## Sus scrofa DDO – D-aspartate oxidase

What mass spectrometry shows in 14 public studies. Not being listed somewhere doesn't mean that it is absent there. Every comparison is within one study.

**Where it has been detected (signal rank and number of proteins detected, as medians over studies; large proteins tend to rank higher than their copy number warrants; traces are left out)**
- kidney; no. 770 of 3300 (1 study)
- left atrium; no. 1000 of 5200 (1 study)
- left ventricle; no. 1100 of 5000 (1 study)
- right ventricle; no. 1100 of 5000 (1 study)
- right atrium; no. 1100 of 5200 (1 study)
- liver; no. 860 of 1500 (1 study)
- heart; no. 1100 of 2000 (2 studies, 1000 to 1100)
- heart; no. 920 of 1400 (1 study)
- heart left ventricle; no. 1500 of 3500 (1 study)
- longissimus dorsi muscle; no. 1900 of 5100 (1 study)
- cerebral cortex; no. 1900 of 4600 (1 study)
- fermented sausage (Sus scrofa with Lactococcus lactis); no. 1300 of 1900 (1 study)
- caudate nucleus; no. 2300 of 5100 (1 study)
- lung; no. 2200 of 4600 (1 study)
- skeletal muscle; no. 1800 of 3000 (1 study)
- pancreas; no. 3200 of 6900 (1 study)
- lung; no. 3100 of 6100 (1 study)